**Oryza sativa ROMT-15 (Tricin synthase 1)**

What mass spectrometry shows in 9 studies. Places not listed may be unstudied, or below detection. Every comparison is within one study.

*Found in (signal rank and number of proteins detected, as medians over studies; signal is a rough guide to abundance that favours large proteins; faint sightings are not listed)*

- shoot (Oryza sativa with Rhizoctonia solani) [no. 200 of 4300 (1 study)]
- shoot [no. 210 of 4300 (1 study)]
- leaf [no. 360 of 6200 (7 studies, 200 to 3100)]
- leaf (Oryza sativa with Schizotetranychus oryzae) [no. 150 of 510 (1 study)]
- leaf (Oryza sativa with Magnaporthe oryzae) [no. 410 of 2300 (1 study)]
- seedling [no. 790 of 4200 (1 study)]

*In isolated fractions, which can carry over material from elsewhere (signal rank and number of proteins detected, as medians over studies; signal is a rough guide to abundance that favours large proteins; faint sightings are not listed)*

- shoot, extracellular vesicles (Oryza sativa with Rhizoctonia solani) [no. 650 of 3300 (1 study)]
- shoot, extracellular vesicles [no. 780 of 3900 (1 study)]

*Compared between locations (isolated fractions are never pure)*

- seed vs leaf, in Oryza sativa: 48-fold lower (n=3)